Title: A0A0D9R7U3, Ig-like domain-containing protein, Chlorocebus sabaeus

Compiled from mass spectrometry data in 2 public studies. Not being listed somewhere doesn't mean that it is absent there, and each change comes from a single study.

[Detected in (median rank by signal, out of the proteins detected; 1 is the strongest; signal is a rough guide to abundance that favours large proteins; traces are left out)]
- COS-7 cells; no. 380 of 7900 (1 study)
- Vero E6 cells; no. 2100 of 6100 (1 study)
- Vero E6 cells (Chlorocebus sabaeus with Severe acute respiratory syndrome coronavirus 2); no. 2700 of 6100 (1 study)